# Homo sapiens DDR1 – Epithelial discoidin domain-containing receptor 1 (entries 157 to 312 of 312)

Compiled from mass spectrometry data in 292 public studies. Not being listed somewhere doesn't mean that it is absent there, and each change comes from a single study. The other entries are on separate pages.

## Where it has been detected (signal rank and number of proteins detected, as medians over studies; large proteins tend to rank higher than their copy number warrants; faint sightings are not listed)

- medulloblastoma tumor | no. 5400 of 8300 (1 study)
- head and neck squamous cell carcinoma tumor | no. 5700 of 9200 (1 study)
- renal proximal tubular epithelial cells (Homo sapiens with BK polyomavirus) | no. 5200 of 7500 (1 study)
- Merkel cell carcinoma xenograft tumor (Homo sapiens with Mus musculus) | no. 6200 of 11000 (1 study)
- trophectoderm-like cells | no. 5700 of 8600 (1 study)
- SW1463 cells | no. 5700 of 8600 (1 study)
- Huh7 cells | no. 6200 of 9000 (2 studies, 4900 to 7500)
- 1321N1 cells | no. 7300 of 11000 (1 study)

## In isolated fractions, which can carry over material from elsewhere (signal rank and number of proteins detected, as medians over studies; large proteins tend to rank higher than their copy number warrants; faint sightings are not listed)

- HaCaT cells, cell surface | no. 24 of 1100 (1 study)
- MDA-MB-468 cells, culture medium | no. 61 of 2400 (1 study)
- N/TERT keratinocytes, cell surface | no. 130 of 2800 (1 study)
- colorectal cancer organoids, culture medium | no. 170 of 3700 (1 study)
- pancreatic cancer cell lines, cell surface | no. 220 of 3600 (1 study)
- nasal epithelial cells, mucus | no. 270 of 4000 (1 study)
- PANC-1 cells, culture medium | no. 180 of 1200 (1 study)
- PANC-1 cells, cell surface | no. 200 of 1400 (1 study)
- AsPC-1 cells, culture medium | no. 200 of 1300 (1 study)
- bronchial epithelial cells, mucus | no. 370 of 4000 (1 study)
- keratinocytes, culture medium | no. 250 of 1600 (1 study)
- urine, extracellular vesicles | no. 410 of 2700 (3 studies, 360 to 820)
- HaCaT cells, culture medium | no. 280 of 1200 (2 studies, 270 to 300)
- HFFF-TERT fibroblasts, cell surface | no. 380 of 1900 (2 studies, 360 to 410)
- HBEC34-KT cells, culture medium | no. 730 of 5000 (1 study)
- pancreatic cancer cell lines, culture medium | no. 440 of 1800 (1 study)
- MCF-7 cells, extracellular vesicles | no. 470 of 2000 (1 study)
- Man-13 embryonic stem cells, culture medium | no. 590 of 2300 (1 study)
- iPSC-derived astrocytes, extracellular vesicles | no. 760 of 3600 (1 study)
- LS1034 cells, culture medium | no. 980 of 5700 (1 study)
- blood plasma, depleted of abundant proteins | no. 690 of 2600 (2 studies, 640 to 740)
- BxPC-3 cells, culture medium | no. 690 of 2600 (1 study)
- A549 cells, early endosomes (Homo sapiens with Influenza A virus) | no. 1200 of 7400 (1 study)
- HCT116 cells, membranes | no. 940 of 3800 (1 study)
- HNSCC cell lines, culture medium | no. 840 of 3000 (1 study)
- myoblasts, membranes | no. 880 of 3000 (1 study)
- iPSC-derived astrocytes, extracellular vesicles (Homo sapiens with JC polyomavirus) | no. 980 of 3600 (1 study)
- A549 cells, late endosomes (Homo sapiens with Influenza A virus) | no. 1500 of 7200 (1 study)
- SW480 cells, culture medium | no. 1500 of 5100 (1 study)

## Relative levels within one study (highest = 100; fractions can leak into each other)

- esophagus cancer cell lines 100, upper aerodigestive tract cancer cell lines 98, biliary tract cancer cell lines 92, pancreas cancer cell lines 62, down to pleura cancer cell lines 11
- T47D cells 100, MCF7 cells 96, SUM149PT cells 82, HCC1143 cells 77, down to MDA-MB-157 cells 48
- MDA-MB-468 cells 100, HCC2157 cells 86, HCC1937 cells 83, HCC1599 cells 82, down to MDA-MB-231 cells 51
- TOM-1 cells cell surface 100, EBV B lymphoblastoid cells cell surface 49, REH cells cell surface 16, KOPN-8 cells cell surface 15, down to BV-173 cells cell surface 9
- COG-LL-402h cells 100, 380 cells 96, COG-LL-356h cells 83, TMD5 cells 76, down to Kasumi-9 cells 24
- COR-L24 cells 100, KYSE-270 cells 38, TT cells 30, SU.86.86 cells 28
- Caco-2 cells membranes 100, SK-BR-3 cells membranes 53, PNT2 cells membranes 16
- A431 cells 100, MCF7 cells 65, NCI-H2030 cells 17, K562 cells 14
- Panc 10.05 cells 100, AsPC-1 cells 96, SW1990 cells 39, MIA PaCa-2 cells 35, down to HPAC cells 30
- NCI-H1437 cells culture medium 100, NCI-H23 cells culture medium 38, NCI-H1975 cells culture medium 34
- fractions of MDA-MB-231 cells: small extracellular vesicles 100, blebbisomes 83, motile vesicles 41, large extracellular vesicles 30

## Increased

- 6 Gy irradiation (48 h) vs untreated, in PBRM1 knockout cells — human 1BR3-hTERT immortalized fibroblasts — 2.2x (n=2)
- long-term zinc treatment vs untreated — human 22Rv1 prostate cancer cells — 2.5x (n=3)
- 3D culture vs 2D adherent culture, control shGFP cells — human A673 Ewing sarcoma cells — 1.5x (n=3)
- about 31-33 weeks vs about 26 weeks of gestation — albumin-depleted amniotic fluid from pregnant women — 1.3x (n=7)
- day 43 vs day 0 of differentiation — human cerebral organoids derived from stem cells — 1.5x (n=4)
- day 70 vs day 0 of differentiation — human cerebral organoids derived from stem cells — 1.5x (n=4)
- day 120 vs day 0 of differentiation — human cerebral organoids derived from stem cells — 1.4x (n=4)
- differentiated cells vs stem cells — differentiated epithelial cells of human colon organoids grown in vitro vs stem cells of human colon organoids grown in vitro — 1.7x (n=3)
- microsatellite stable colorectal cancer vs healthy colon — newly synthesized secreted proteins in culture medium of patient-derived colon organoids — 5.7x (n=3)
- Torin plus ATR inhibitor vs Torin alone — cultured human cells (FamC set) — 1.4x (n=4)
- Torin plus ATR inhibitor vs Torin alone — cultured human cells (FamB set) — 1.4x (n=4)
- V8 protease (24 h) vs vehicle control — culture medium of human HaCaT keratinocytes — 4.1x (n=5)
- Torin2 (24 h) vs DMSO — human HMC3 microglial cells — 2.1x (n=3)
- RSL3 vs vehicle (DMSO) — human HT-1080 fibrosarcoma cells — 1.4x (n=3)
- 10 mM FAC vs untreated — human Huh7 hepatoma cells — 2x (n=4)
- 10 mM FAC with copper vs untreated — human Huh7 hepatoma cells — 2x (n=4)
- hydrogen peroxide (2 h, lysed 24 h later) vs untreated — proliferative early-passage human IMR90 lung fibroblasts — 1.9x (n=3)
- replicative senescence vs proliferative, both treated with 8 uM Bortezomib for 4 h — human IMR90 lung fibroblasts — 2x (n=4)
- iPSC 201B7 vs parental dermal fibroblasts — human induced pluripotent stem cells 201B7 vs human dermal fibroblasts HDF1388 in culture — quantified only in iPSC (n=3)
- day 17 of differentiation vs day 0 — human induced pluripotent stem cells differentiated into keratinocytes in culture — 2x (n=5)
- day 7 of differentiation vs day 0 iPSCs — human Ff-I01 iPSCs differentiated into hepatocyte-like cells in 2D culture — 1.5x (n=3)
- day 11 of differentiation vs day 0 iPSCs — human Ff-I01 iPSCs differentiated into hepatocyte-like cells in 2D culture — 1.9x (n=3)
- day 13 of differentiation vs day 0 iPSCs — human Ff-I01 iPSCs differentiated into hepatocyte-like cells in 2D culture — 3x (n=3)
- day 17 of differentiation vs day 0 iPSCs — human Ff-I01 iPSCs differentiated into hepatocyte-like cells in 2D culture — 3.2x (n=2)
- day 21 of differentiation vs day 0 iPSCs — human Ff-I01 iPSCs differentiated into hepatocyte-like cells in 2D culture — 2.5x (n=3)
- pitavastatin (24 h) vs DMSO, in LacZ-expressing cells — chronically BRAF-inhibitor adapted human K029A melanoma cells — 2x (n=3)
- ATP6V1E1 knockdown vs non-targeting control — lysosomes isolated by Lyso-IP from human K562 CRISPRi cells (total lysosomal extract) — 3.6x (n=3)
- LIN28A overexpression vs empty vector — human K562 cells stably transduced with a lentiviral vector — 1.5x (n=3)
- TGF-β1 (72 h) vs untreated — culture medium of human kidney PDGFRβ+ mesenchymal cells — 1.3x (n=3)
- day 15 of differentiation vs day 0, wild type — human LUHMES cells differentiated towards neurons in culture — quantified only in WT day 15 (n=3)
- squamous cell carcinoma vs adenocarcinoma — early-stage non-small cell lung cancer tumours — 1.5x (n=32)
- co-culture with neural progenitor cells vs spheroids alone — human MCF-7 breast cancer cells FACS-sorted from 3D spheroids — 2.7x (n=4)
- tamoxifen-resistant (TAMR) vs parental, both serum-starved and unstimulated — human MCF7 breast cancer cells — 2.8x (n=3)
- tamoxifen-resistant (TAMR) cells with 4-hydroxytamoxifen vs parental cells in normal medium — human MCF7 breast cancer cells — 3.8x (n=3)
- long-term estrogen deprivation vs parental regular medium — human MCF7 breast cancer cells — 1.5x (n=3)
- palbociclib (7 days) vs DMSO, in serum-containing medium — human MDA-MB-231 breast cancer cells — 3.6x (n=2)
- palbociclib (7 days) vs DMSO, serum-free medium for the last 24 h — human MDA-MB-231 breast cancer cells — 2.1x (n=3)
- 5 uM brequinar (24 h) vs DMSO — human PaTu-8902 pancreatic cancer cells — 1.4x (n=3)
- 500 nM brequinar (7 days) vs DMSO — human PaTu-8902 pancreatic cancer cells — 1.5x (n=3)
- 5 uM brequinar (7 days) vs DMSO — human PaTu-8902 pancreatic cancer cells — 1.4x (n=3)
- differentiation for 10 days vs undifferentiated, wild type — human SH-SY5Y neuroblastoma cells — 5.3x (n=3)
- hypoxia vs normoxia, both at pH 6.4 — human SW1222 colorectal cancer cells — 1.7x (n=3)
- semantic dementia vs non-demented controls — laser-microdissected grey matter of temporal cortex from human post-mortem brain — 1.8x (n=22)
- 2% DMSO vs N2B27 medium without DMSO — human naive pluripotent stem cells differentiated in 2D culture toward trophectoderm — 1.7x
- 1 µM L41 (72 h) vs untreated — human U251 glioblastoma cells — 1.6x (n=3)
- 10 µM L41 (72 h) vs untreated — human U251 glioblastoma cells — 1.9x (n=3)

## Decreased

- PeS-9 (4 µM, 4 h) vs DMSO vehicle — human 22Rv1 prostate cancer cells — 3.1x (n=3)
- PeS-9 (4 µM, 48 h) vs DMSO vehicle — human 22Rv1 prostate cancer cells — 3.4x (n=3)
- 22Rv1 prostate cancer cells vs benign RWPE-1 cells, both in MEM — human 22Rv1 prostate cancer cells vs human RWPE-1 benign prostate epithelial cells — 1.8x (n=3)
- LPS (24 h) vs untreated — differentiated polarized monolayers of human ARPE-19 cells — 1.4x (n=3)
- prototypic OROV BeAn infection vs mock — brain organoids derived from human induced pluripotent stem cells — 1.9x (n=3)
- covalent PIN1 inhibitor CL41 vs DMSO — cultured human cells — 1.6x (n=2)
- embryoid body differentiation vs undifferentiated stem cells — embryoid bodies differentiated from human HS980 embryonic stem cells vs human HS980 embryonic stem cells — 1.4x (n=3)
- STIL vs FOXJ1-negative epithelium — laser-microdissected epithelial cells from human fallopian tube lesions and high-grade serous carcinoma — 1.7x (n=8)
- 5 µM FRB56 vs untreated — patient-derived GNS166 glioma stem cells cultured as adherent neural stem cell cultures — 2.5x (n=4)
- V8 protease (24 h) vs vehicle control — human HaCaT keratinocyte cell pellets — 4.1x (n=5)
- BI03058451 (1 µM, 24 h) vs DMSO — human HEK293 cells — 2.4x (n=3)
- cycloheximide (100 µg/ml, 24 h) vs DMSO — human HEK293 cells — 2.4x (n=3)
- CC-885 (1 µM, 24 h) vs DMSO — human HEK293 cells — 2.1x (n=3)
- hypoxia (1% O2, 1 week) vs normoxia (21% O2) — human HEK293 wild-type cells — 1.7x (n=3)
- vaccinia virus infection (18 h) vs mock — human HFFF-TERT fibroblasts, cell-surface glycoprotein enrichment — 1.4x (n=2)
- narciclasine (24 h) vs DMSO — human HMC3 microglial cells — 1.9x (n=3)
- NCGC-6782 (1 µM, 24 h) vs DMSO — human HT-1080 cells — 3.1x (n=4)
- day 1 vs day 0 of neuronal differentiation — H9 human embryonic stem cells differentiating into induced neurons by NGN2 induction — 2.4x (n=2)
- day 2 vs day 0 of neuronal differentiation — H9 human embryonic stem cells differentiating into induced neurons by NGN2 induction — 4.9x (n=2)
- day 4 vs day 0 of neuronal differentiation — H9 human embryonic stem cells differentiating into induced neurons by NGN2 induction — 3.1x (n=2)
- day 6 vs day 0 of neuronal differentiation — H9 human embryonic stem cells differentiating into induced neurons by NGN2 induction — 3.9x (n=2); this study has 3 more such comparisons
- day 7 of neuronal induction vs undifferentiated iPSCs — human iPSC-derived cells carrying doxycycline-inducible NGN2, cultured feeder-free — 2.5x (n=3)
- JC polyomavirus infection (day 21) vs mock infection — small extracellular vesicles from the supernatant of human iPSC-derived astrocytes — 1.7x (n=4)
- JC polyomavirus infection (day 28) vs mock infection — small extracellular vesicles from the supernatant of human iPSC-derived astrocytes — 1.9x (n=4)
- TNFα and IL-1β stimulation (14 days) vs unstimulated — small extracellular vesicles from the supernatant of human iPSC-derived astrocytes — 1.9x (n=5)
- day 60 vs day 5 of maturation, wild type — human iPSC-derived cardiomyocytes — quantified only in WT day 5 (n=3)
- iPSC-derived endothelial cells (day 21) vs undifferentiated iPSCs — human iPSC-derived endothelial cells vs human induced pluripotent stem cells — quantified only in iPSC (n=3)
- day 4 of differentiation vs day 0 iPSCs — human Ff-I01 iPSCs differentiated into hepatocyte-like cells in 2D culture — 1.6x (n=2)
- compound T (48 h) vs DMSO — human LNCaP cells — 2.6x (n=3)
- Melbourne Medium vs conventional DMEM, both in 2D culture — human MCF-7 breast cancer cells — 2x (n=4)
- WEHI-092 (10 µM, 24 h) vs DMSO — human MDA-MB-231 breast cancer cells — 1.6x (n=5)
- WEHI-092 (24 h) vs DMSO — human MDA-MB-231 breast cancer cells — 1.6x (n=5)
- IFN-γ (24 h) vs no IFN-γ, both with negative control siRNA — human NCI-H1944 lung adenocarcinoma cells — 1.5x (n=3)
- IFN-γ (48 h) vs no IFN-γ, both with negative control siRNA — human NCI-H1944 lung adenocarcinoma cells — 2.1x (n=3)
- IFN-γ (24 h) vs no IFN-γ, both with PTP4A1 siRNA — human NCI-H1944 lung adenocarcinoma cells — 1.4x (n=3)
- IFN-γ (48 h) vs no IFN-γ, both with PTP4A1 siRNA — human NCI-H1944 lung adenocarcinoma cells — 1.3x (n=3)
- RMC-7977 (168 h) vs DMSO — human PANC-1 pancreatic cancer cells — 1.6x (n=3)
- PC3 prostate cancer cells vs benign RWPE-1 cells, both in MEM — human PC3 prostate cancer cells vs human RWPE-1 benign prostate epithelial cells — 2.8x (n=3)
- KSFM vs MEM culture medium in RWPE-1 cells — human RWPE-1 benign prostate epithelial cells — 1.6x (n=3)
- 4 days vs 0 min of differentiation — human pluripotent stem cells differentiating into cerebral organoids — 1.8x (n=4)
- 8 days vs 0 min of differentiation — human pluripotent stem cells differentiating into cerebral organoids — 1.5x (n=4)
- temozolomide for 6 days vs untreated — human U251 glioblastoma cells under continuous temozolomide treatment — 2.9x (n=5)
- temozolomide for 10 days vs untreated — human U251 glioblastoma cells under continuous temozolomide treatment — 1.8x (n=5)
- TBXT-inhibiting DARPin D4 vs control DARPin E3_5, both with IGFBP3 knockout — human UM-Chor1 chordoma cells expressing Cas9 — 1.6x (n=3)
- CKD stage 5 vs healthy controls — urine of adult people — 5x (n=6)
- recipients 4 weeks after transplantation vs donors before transplantation — urine of people in living kidney transplantation — 2.6x (n=23)

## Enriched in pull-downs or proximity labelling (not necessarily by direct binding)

- HA-SARS-CoV-2 ORF3 pull-down vs control pull-down — anti-HA pull-downs from human A549 cells expressing HA-tagged viral proteins — quantified only in SARS2 ORF3 (n=4)
- anti-PD-L1 proximity biotinylation pull-down vs IgG1 isotype control — streptavidin pull-downs of surface proximity-biotinylated proteins from human BLM melanoma cells — 3.4x (n=3)
- 3xFLAG-AMBRA1 pull-down vs 3xFLAG alone, both with pevonedistat — anti-FLAG pull-downs from human BT-12 atypical teratoid rhabdoid tumor cells — 2.9x (n=5)
- furan-biotin BF with NBS oxidation vs DMSO only — avidin pull-downs from cultured human epithelial cells surface-labelled on ice — quantified only in BF + NBS (n=3)
- biotinylated glycoproteins vs non-biotinylated background, parental cells — cell surface of human 293T cells — 77x (n=4)
- biotinylated glycoproteins vs non-biotinylated background, TECPR2 mutant cells — cell surface of human 293T cells — 580x (n=4)
- GFP-TSPN6 pull-down vs GFP alone — anti-GFP pull-downs from human MCF-7 cells overexpressing GFP-tagged proteins vs anti-GFP pull-downs from human MCF-7 cells overexpressing GFP — 35x (n=4)
- Ac4GalNAz-labelled pull-down vs vehicle (DMSO) pull-down — streptavidin pull-downs of newly synthesized extracellular matrix proteins from human NCI-H358 lung carcinoma cell tumoroids — 13x (n=4)
- endocytosed biotinylated capture vs control capture, hypoxia — streptavidin pull-downs from patient-derived glioblastoma culture U3047MG — 7.5x (n=3)
- surface-biotinylated capture vs control capture, hypoxia — streptavidin pull-downs from patient-derived glioblastoma culture U3017MG — 14x (n=3)
- endocytosed biotinylated capture vs control capture, hypoxia — streptavidin pull-downs from patient-derived glioblastoma culture U3017MG — 9.5x (n=3)
- basolateral biotinylated pull-down vs non-biotinylated background — NeutrAvidin pull-downs from polarized human T84 cell monolayers on transwell inserts — 7.5x (n=4)

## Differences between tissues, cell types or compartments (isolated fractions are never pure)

- isolated cerebral vessels vs bulk cortical tissue — cortical brain tissue of healthy adult humans — 3.3x lower (n=4)
- extracellular vesicles vs input CSF — Homo sapiens cerebrospinal fluid — 4.5x lower (n=2, technical repeats)
- supermeres vs extracellular vesicle pellet, 3D culture — conditioned medium of human DiFi colorectal cancer cells — 12x higher (n=3)
- MoVes vs small EVs — extracellular vesicles from human MDA-MB-231 breast cancer cells — 2.3x lower (n=3)